== BRINP3 – BMP/retinoic acid-inducible neural-specific protein 3 in Homo sapiens ==

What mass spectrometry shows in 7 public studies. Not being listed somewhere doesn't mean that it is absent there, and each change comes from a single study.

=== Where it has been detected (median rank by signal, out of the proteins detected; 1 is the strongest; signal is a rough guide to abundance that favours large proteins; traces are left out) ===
• diffuse intrinsic pontine glioma cells | rank 2300 of 4100 (1 study)
• iPSC-derived dopaminergic neurons | rank 4400 of 8800 (1 study)
• white matter | rank 4700 of 6900 (1 study)
• prefrontal cortex | rank 5900 of 8500 (1 study)

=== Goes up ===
• day 40 neurons vs undifferentiated iPSCs [human iPSC-derived NGN2-induced glial-free excitatory neurons (igNeurons) differentiated from iPSCs]: quantified only in Day 40 (n=3)
• day 14 of neuronal induction vs undifferentiated iPSCs [human iPSC-derived cells carrying doxycycline-inducible NGN2, cultured feeder-free]: quantified only in Day 14 neurons (n=3)

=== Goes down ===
• HSV-1 (MOI 0.1, 5 days) vs mock infection [human iPSC-derived (KOLF2.1J) neurons differentiated for 21 days]: 3.3-fold (n=3)